**PP_0307 – Lysozyme inhibitor LprI N-terminal domain-containing protein in Pseudomonas putida [Q88R27]**

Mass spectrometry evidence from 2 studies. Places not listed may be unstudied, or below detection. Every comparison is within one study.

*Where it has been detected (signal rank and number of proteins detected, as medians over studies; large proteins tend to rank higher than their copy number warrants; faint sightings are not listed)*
- cultured cells | #1800 of 2900 (2 studies, 1300 to 2400)

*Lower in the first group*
- 0.5 uM PQQ vs DMSO, start-phase culture — Pseudomonas putida KT2440 cells — 1.6× (n=4)
- 50 uM PQQ vs DMSO, start-phase culture — Pseudomonas putida KT2440 cells — 2.9× (n=4)